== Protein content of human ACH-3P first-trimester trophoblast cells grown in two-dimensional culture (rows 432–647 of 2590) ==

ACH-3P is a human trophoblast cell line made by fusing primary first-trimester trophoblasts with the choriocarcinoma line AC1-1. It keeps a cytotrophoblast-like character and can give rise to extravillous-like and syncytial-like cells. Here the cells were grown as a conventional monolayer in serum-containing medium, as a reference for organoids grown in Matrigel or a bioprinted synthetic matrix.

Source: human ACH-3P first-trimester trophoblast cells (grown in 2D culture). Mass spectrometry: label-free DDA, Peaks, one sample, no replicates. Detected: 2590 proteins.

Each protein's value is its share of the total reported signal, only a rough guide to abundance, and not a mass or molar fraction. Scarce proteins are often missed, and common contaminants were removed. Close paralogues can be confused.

- DDX3X (ATP-dependent RNA helicase DDX3X)  410 ppm
- GTPBP4 (GTP-binding protein 4)  410 ppm
- DDOST (Dolichyl-diphosphooligosaccharide--protein glycosyltransferase 48 kDa subunit)  410 ppm
- EIF3B (Eukaryotic translation initiation factor 3 subunit B)  410 ppm
- SF3A1 (Splicing factor 3A subunit 1)  410 ppm
- H3BN98 (40S ribosomal protein S15a)  410 ppm
- COX5A (Cytochrome c oxidase subunit 5A, mitochondrial)  410 ppm
- MDH1 (Malate dehydrogenase, cytoplasmic)  410 ppm
- EIF4G2 (Eukaryotic translation initiation factor 4 gamma 2)  400 ppm
- PGAM2 (Phosphoglycerate mutase 2)  400 ppm
- EDF1 (Endothelial differentiation-related factor 1)  400 ppm
- PARK7 (Parkinson disease protein 7)  400 ppm
- RPL10L (Ribosomal protein uL16-like)  400 ppm
- SF3B5 (Splicing factor 3B subunit 5)  400 ppm
- JUP (Junction plakoglobin)  400 ppm
- CHD4 (Chromodomain-helicase-DNA-binding protein 4)  390 ppm
- NUCB1 (Nucleobindin-1)  390 ppm
- UBE2N (Ubiquitin-conjugating enzyme E2 N)  390 ppm
- ST13 (Hsc70-interacting protein)  390 ppm
- DDX18 (ATP-dependent RNA helicase DDX18)  390 ppm
- CYB5B (Cytochrome b5 type B)  390 ppm
- HDGF (Hepatoma-derived growth factor)  390 ppm
- DLD (Dihydrolipoyl dehydrogenase)  390 ppm
- RPL27A (Ribosomal protein L27a)  380 ppm
- RPL18A (60S ribosomal protein L18a)  380 ppm
- ERP44 (Endoplasmic reticulum resident protein 44)  380 ppm
- RNPS1 (RNA-binding protein with serine-rich domain 1)  380 ppm
- MKI67 (Proliferation marker protein Ki-67)  380 ppm
- SRSF11 (Serine/arginine-rich splicing factor 11)  380 ppm
- NOP58 (Nucleolar protein 58)  380 ppm
- OLA1 (Obg-like ATPase 1)  380 ppm
- PSMC3 (26S proteasome regulatory subunit 6A)  380 ppm
- PSMD1 (26S proteasome non-ATPase regulatory subunit 1)  370 ppm
- TECR (Very-long-chain enoyl-CoA reductase)  370 ppm
- NOP2 (28S rRNA (cytosine(4447)-C(5))-methyltransferase)  370 ppm
- TUBB6 (Tubulin beta-6 chain)  370 ppm
- CBS (Cystathionine beta-synthase)  370 ppm
- HSP90AB3P (Putative heat shock protein HSP 90-beta-3)  370 ppm
- RPL36 (Large ribosomal subunit protein eL36)  370 ppm
- COTL1 (Coactosin-like protein)  370 ppm
- PSMD3 (26S proteasome non-ATPase regulatory subunit 3)  370 ppm
- NUP93 (Nuclear pore complex protein Nup93)  370 ppm
- RAB10 (Ras-related protein Rab-10)  370 ppm
- ITGA5 (Integrin alpha-5)  370 ppm
- FMC1 (Protein FMC1 homolog)  370 ppm
- EPPK1 (Epiplakin)  370 ppm
- HUWE1 (E3 ubiquitin-protein ligase HUWE1)  360 ppm
- PTGES3 (Prostaglandin E synthase 3)  360 ppm
- MCM6 (DNA replication licensing factor MCM6)  360 ppm
- SOD1 (Superoxide dismutase [Cu-Zn])  360 ppm
- DNMT3B (DNA (cytosine-5)-methyltransferase 3B)  360 ppm
- EIF2S3 (Eukaryotic translation initiation factor 2 subunit 3)  360 ppm
- NUTF2 (Nuclear transport factor 2)  360 ppm
- SNX6 (Sorting nexin)  360 ppm
- HSPA2 (Heat shock-related 70 kDa protein 2)  360 ppm
- RPL19 (Ribosomal protein L19)  350 ppm
- GLUD2 (Glutamate dehydrogenase 2, mitochondrial)  350 ppm
- PHB2 (Prohibitin-2)  350 ppm
- A0A2R8Y445 (DNA helicase)  350 ppm
- NUDT5 (Nudix hydrolase 5)  350 ppm
- CDC42 (Cell division control protein 42 homolog)  350 ppm
- EBNA1BP2 (Probable rRNA-processing protein EBP2)  350 ppm
- KDM1A (Lysine-specific histone demethylase 1A)  350 ppm
- RBMX (RNA-binding motif protein, X chromosome)  340 ppm
- DAG1 (Dystroglycan 1)  340 ppm
- PDCD6IP (Programmed cell death 6-interacting protein)  340 ppm
- UBQLN1 (Ubiquilin-1)  340 ppm
- COX4I1 (Cytochrome c oxidase subunit 4 isoform 1, mitochondrial)  330 ppm
- HDLBP (Vigilin)  330 ppm
- NUDT21 (Cleavage and polyadenylation specificity factor subunit 5)  330 ppm
- LGALS3 (Galectin-3)  330 ppm
- VASP (Vasodilator-stimulated phosphoprotein)  330 ppm
- H1-5 (Histone H1.5)  330 ppm
- PRDX4 (Peroxiredoxin-4)  330 ppm
- KIF5B (Kinesin-1 heavy chain)  320 ppm
- PSMD6 (26S proteasome non-ATPase regulatory subunit 6)  320 ppm
- ARF4 (ADP-ribosylation factor 4)  320 ppm
- TXNDC5 (Thioredoxin domain-containing protein 5)  320 ppm
- MAPRE1 (Microtubule-associated protein RP/EB family member 1)  320 ppm
- CSNK2A2 (Casein kinase II subunit alpha')  320 ppm
- PCBP2 (Poly(rC)-binding protein 2)  320 ppm
- MCM4 (DNA replication licensing factor MCM4)  320 ppm
- EIF3I (Eukaryotic translation initiation factor 3 subunit I)  320 ppm
- PSMA7 (Proteasome subunit alpha type-7)  310 ppm
- NUMA1 (Nuclear mitotic apparatus protein 1)  310 ppm
- FDXR (NADPH:adrenodoxin oxidoreductase, mitochondrial)  310 ppm
- ADSL (Adenylosuccinate lyase)  310 ppm
- HNRNPD (Heterogeneous nuclear ribonucleoprotein D0)  310 ppm
- CYB5A (Cytochrome b5)  310 ppm
- UGGT1 (UDP-glucose:glycoprotein glucosyltransferase 1)  310 ppm
- VDAC1 (Non-selective voltage-gated ion channel VDAC1)  310 ppm
- PAFAH1B2 (Platelet-activating factor acetylhydrolase IB subunit alpha2)  310 ppm
- CBX3 (Chromobox protein homolog 3)  310 ppm
- PPP6R3 (Protein phosphatase 6 regulatory subunit 3)  310 ppm
- DNAJA1 (DnaJ homolog subfamily A member 1)  300 ppm
- UQCRC1 (Cytochrome b-c1 complex subunit 1, mitochondrial)  300 ppm
- NLRP7 (NACHT, LRR and PYD domains-containing protein 7)  300 ppm
- HMGB3 (High mobility group box 3)  300 ppm
- ATP5PB (ATP synthase peripheral stalk subunit b, mitochondrial)  300 ppm
- RSL1D1 (Ribosomal L1 domain-containing protein 1)  300 ppm
- SMU1 (WD40 repeat-containing protein SMU1)  300 ppm
- PXN (Paxillin)  300 ppm
- VPS35 (Vacuolar protein sorting-associated protein 35)  300 ppm
- SLC25A1 (Tricarboxylate transport protein, mitochondrial)  300 ppm
- IGF2BP3 (Insulin-like growth factor 2 mRNA-binding protein 3)  300 ppm
- EEF1D (Elongation factor 1-delta)  290 ppm
- EWSR1 (RNA-binding protein EWS)  290 ppm
- RANGAP1 (Ran GTPase-activating protein 1)  290 ppm
- MAT2A (S-adenosylmethionine synthase isoform type-2)  290 ppm
- CMPK1 (UMP-CMP kinase)  290 ppm
- BRIX1 (Ribosome biogenesis protein BRX1 homolog)  290 ppm
- BCLAF1 (BCL2 associated transcription factor 1)  290 ppm
- ST13P5 (Putative protein FAM10A5)  290 ppm
- YBX1 (Y-box-binding protein 1)  290 ppm
- ATP5PO (ATP synthase peripheral stalk subunit OSCP, mitochondrial)  290 ppm
- H2AC21 (Histone H2A type 2-B)  280 ppm
- LMAN1 (Protein ERGIC-53)  280 ppm
- TMOD3 (Tropomodulin-3)  280 ppm
- ERO1A (ERO1-like protein alpha)  280 ppm
- CDK1 (Cell division cycle 2, G1 to S and G2 to M, isoform CRA_a)  280 ppm
- NEDD8 (Ubiquitin-like protein NEDD8)  280 ppm
- SERPINB1 (Leukocyte elastase inhibitor)  280 ppm
- APRT (Adenine phosphoribosyltransferase)  280 ppm
- RPL35 (Large ribosomal subunit protein uL29)  280 ppm
- USP7 (Ubiquitin carboxyl-terminal hydrolase 7)  280 ppm
- UBR4 (E3 ubiquitin-protein ligase UBR4)  280 ppm
- ASS1 (Argininosuccinate synthase)  280 ppm
- CAPRIN1 (Caprin-1)  280 ppm
- SLC25A13 (Electrogenic aspartate/glutamate antiporter SLC25A13, mitochondrial)  280 ppm
- LYPLA2 (palmitoyl-protein hydrolase)  280 ppm
- RPLP1 (Large ribosomal subunit protein P1)  280 ppm
- CRKL (Crk-like protein)  270 ppm
- SF3A3 (Splicing factor 3A subunit 3)  270 ppm
- CLINT1 (Clathrin interactor 1)  270 ppm
- ATXN2L (Ataxin-2-like protein)  270 ppm
- SF3B3 (Splicing factor 3B subunit 3)  270 ppm
- FEN1 (Flap endonuclease 1)  270 ppm
- EEA1 (Early endosome antigen 1)  270 ppm
- DDX39B (Spliceosome RNA helicase DDX39B)  270 ppm
- RPL14 (Large ribosomal subunit protein eL14)  270 ppm
- COPB1 (Coatomer subunit beta)  270 ppm
- IARS2 (Isoleucine--tRNA ligase, mitochondrial)  270 ppm
- UBE2L3 (Ubiquitin-conjugating enzyme E2 L3)  270 ppm
- RPS27 (Small ribosomal subunit protein eS27)  270 ppm
- TRAP1 (Heat shock protein 75 kDa, mitochondrial)  270 ppm
- LMNB2 (Lamin-B2)  270 ppm
- DDB1 (DNA damage-binding protein 1)  270 ppm
- CPVL (Probable serine carboxypeptidase CPVL)  260 ppm
- LONP1 (Lon protease homolog, mitochondrial)  260 ppm
- NUP155 (Nuclear pore complex protein Nup155)  260 ppm
- NMT1 (Glycylpeptide N-tetradecanoyltransferase 1)  260 ppm
- ACTR3 (Actin-related protein 3)  260 ppm
- U2AF1 (Splicing factor U2AF 35 kDa subunit)  260 ppm
- MAGOH (Protein mago nashi homolog)  260 ppm
- TOP1 (DNA topoisomerase 1)  260 ppm
- PSMA8 (Proteasome subunit alpha-type 8)  260 ppm
- CSRP1 (Cysteine and glycine rich protein 1)  260 ppm
- KRT7 (Keratin, type II cytoskeletal 7)  260 ppm
- NACA (Nascent polypeptide-associated complex subunit alpha, muscle-specific form)  260 ppm
- U2AF2 (Splicing factor U2AF 65 kDa subunit)  260 ppm
- IDH1 (Isocitrate dehydrogenase [NADP] cytoplasmic)  260 ppm
- CCAR2 (Cell cycle and apoptosis regulator protein 2)  260 ppm
- SLIRP (SRA stem-loop-interacting RNA-binding protein, mitochondrial)  260 ppm
- MCM5 (DNA replication licensing factor MCM5)  260 ppm
- S100A13 (Protein S100-A13)  260 ppm
- TOMM40 (Mitochondrial import receptor subunit TOM40 homolog)  250 ppm
- RANBP1 (Ran-specific GTPase-activating protein)  250 ppm
- YAP1 (Transcriptional coactivator YAP1)  250 ppm
- BUB3 (Mitotic checkpoint protein BUB3)  250 ppm
- TTLL12 (Tubulin--tyrosine ligase-like protein 12)  250 ppm
- SRRM1 (Serine and arginine repetitive matrix 1)  250 ppm
- H7C0C1 (ATP synthase subunit O, mitochondrial)  250 ppm
- CACYBP (Calcyclin-binding protein)  250 ppm
- PAFAH1B3 (Platelet-activating factor acetylhydrolase IB subunit alpha1)  250 ppm
- ATP1A2 (Sodium/potassium-transporting ATPase subunit alpha)  250 ppm
- TBCA (Tubulin-specific chaperone A)  250 ppm
- VPS29 (Vacuolar protein sorting-associated protein 29)  250 ppm
- API5 (Apoptosis inhibitor 5)  250 ppm
- PELP1 (Proline-, glutamic acid- and leucine-rich protein 1)  250 ppm
- SRSF7 (Serine and arginine rich splicing factor 7)  250 ppm
- CCL21 (C-C motif chemokine ligand 21)  250 ppm
- JPT2 (Jupiter microtubule associated homolog 2)  250 ppm
- POR (NADPH--cytochrome P450 reductase)  250 ppm
- PEA15 (Astrocytic phosphoprotein PEA-15)  250 ppm
- RPL18 (Ribosomal protein L18)  250 ppm
- EIF3H (Eukaryotic translation initiation factor 3 subunit H)  250 ppm
- CCT6B (T-complex protein 1 subunit zeta-2)  240 ppm
- SLC29A1 (Equilibrative nucleoside transporter 1)  240 ppm
- EIF2S2 (Eukaryotic translation initiation factor 2 subunit 2)  240 ppm
- ATP5F1C (ATP synthase F(1) complex subunit gamma, mitochondrial)  240 ppm
- TM9SF3 (Transmembrane 9 superfamily member 3)  240 ppm
- SOAT1 (Sterol O-acyltransferase 1)  240 ppm
- EIF2S3B (Eukaryotic translation initiation factor 2 subunit 3B)  240 ppm
- CAST (Calpastatin)  240 ppm
- ERP29 (Endoplasmic reticulum resident protein 29)  240 ppm
- RALY (RNA-binding protein Raly)  240 ppm
- SNU13 (Ribonucloprotein)  240 ppm
- DFFA (DNA fragmentation factor subunit alpha)  240 ppm
- AIMP1 (Aminoacyl tRNA synthase complex-interacting multifunctional protein 1)  240 ppm
- CA2 (Carbonic anhydrase 2)  240 ppm
- CNN2 (Calponin)  240 ppm
- ANXA8L1 (Annexin A8-like protein 1)  230 ppm
- SARNP (SAP domain-containing ribonucleoprotein)  230 ppm
- RPL13A (60S ribosomal protein L13a)  230 ppm
- RAB14 (Ras-related protein Rab-14)  230 ppm
- PTBP3 (Polypyrimidine tract-binding protein 3)  230 ppm
- EIF1 (Eukaryotic translation initiation factor 1)  230 ppm
- PSMA1 (Proteasome subunit alpha type-1)  230 ppm
- ANXA1 (Annexin A1)  230 ppm
- PAICS (Bifunctional phosphoribosylaminoimidazole carboxylase/phosphoribosylaminoimidazole succinocarboxamide synthetase)  230 ppm
- DKC1 (H/ACA ribonucleoprotein complex subunit DKC1)  230 ppm
- NAGK (N-acetyl-D-glucosamine kinase)  220 ppm
- PSMA6 (Proteasome subunit alpha type-6)  220 ppm
- PSMD12 (26S proteasome non-ATPase regulatory subunit 12)  220 ppm
- EIF4B (Eukaryotic translation initiation factor 4B)  220 ppm
- AGL (Glycogen debranching enzyme)  220 ppm